**Ccdc65 Dynein regulatory complex subunit 2, Rattus norvegicus**

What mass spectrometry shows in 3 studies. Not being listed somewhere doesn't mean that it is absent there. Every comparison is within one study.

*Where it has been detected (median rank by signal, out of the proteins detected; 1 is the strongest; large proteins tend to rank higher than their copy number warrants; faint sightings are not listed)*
brain; no. 1700 of 2800 (1 study)
spermatids; no. 2200 of 4200 (1 study)
spermatocytes; no. 2900 of 4300 (1 study)
testis; no. 3900 of 5600 (1 study)